== Eukaryotic translation initiation factor 4eb (eif4eb) in Danio rerio [Q5RKQ5] ==

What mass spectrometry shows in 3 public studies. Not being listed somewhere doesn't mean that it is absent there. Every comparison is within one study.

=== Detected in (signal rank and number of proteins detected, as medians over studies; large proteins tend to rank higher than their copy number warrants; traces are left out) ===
* PAC2 cells | #1500 of 6400 (1 study)
* liver | #2300 of 5200 (1 study)
* atrium | #3300 of 5300 (1 study)
* ventricle | #3300 of 5000 (1 study)